deoxyCer 22:0

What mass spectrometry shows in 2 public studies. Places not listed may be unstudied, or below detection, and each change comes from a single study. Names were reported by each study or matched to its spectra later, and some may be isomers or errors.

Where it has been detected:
  epididymal adipose tissue (Mus musculus) [1 study]
  cerebral cortex (Mus musculus) [1 study]
  liver (Mus musculus) [1 study]
  skeletal muscle (Mus musculus) [1 study]

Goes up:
  aged (112 weeks) vs young (8 weeks) [femoral muscle of male C57BL/6J mice]: 1.9x (n=5)